== A0A0K8RGG2 (Heat shock protein 83) in Ixodes ricinus ==

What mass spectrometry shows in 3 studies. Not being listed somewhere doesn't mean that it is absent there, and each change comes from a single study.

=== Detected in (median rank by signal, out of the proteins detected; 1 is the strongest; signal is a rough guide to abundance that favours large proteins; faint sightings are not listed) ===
  midgut | no. 370 of 820 (3 studies, 240 to 560)

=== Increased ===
  two days of feeding vs unfed, in midgut of Ixodes ricinus nymphs: 4.9x (n=3)
  fully fed vs unfed, in midgut of Ixodes ricinus nymphs: 8.1x (n=3)
  1 day of feeding vs unfed, in midgut of adult female Ixodes ricinus ticks: 2.7x (n=3)
  3 days of feeding vs unfed, in midgut of adult female Ixodes ricinus ticks: 5x (n=3)
  5 days of feeding vs unfed, in midgut of adult female Ixodes ricinus ticks: 5.8x (n=3)
  4 days after detachment vs unfed, in midgut of adult female Ixodes ricinus ticks: 2.4x (n=3); this study has 2 more such comparisons